## Prealbumin-like fold domain-containing protein (LOC100053583), Equus caballus

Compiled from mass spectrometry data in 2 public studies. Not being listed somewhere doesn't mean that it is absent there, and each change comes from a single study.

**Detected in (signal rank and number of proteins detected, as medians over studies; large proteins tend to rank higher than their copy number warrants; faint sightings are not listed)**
- common digital extensor tendon  rank 1400 of 3800 (1 study)
- superficial digital flexor tendon  rank 1600 of 4600 (1 study)
- deep digital flexor tendon  rank 1700 of 3900 (1 study)
- myofibroblasts  rank 2100 of 3200 (1 study)